Zea mays ZEAMMB73_Zm00001d003457 – PLAT domain-containing protein 3

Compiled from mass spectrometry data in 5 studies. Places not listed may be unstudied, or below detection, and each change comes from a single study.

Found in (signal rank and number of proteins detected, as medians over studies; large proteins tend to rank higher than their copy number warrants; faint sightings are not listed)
* leaf | #480 of 1500 (2 studies, 150 to 820)
* root | #460 of 990 (3 studies, 400 to 750)

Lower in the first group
* Herbaspirillum seropedicae HRC54 inoculation vs uninoculated [roots of maize seedlings (var. Dekalb 7815) grown in CaCl2 solution]: 2.9× (n=3)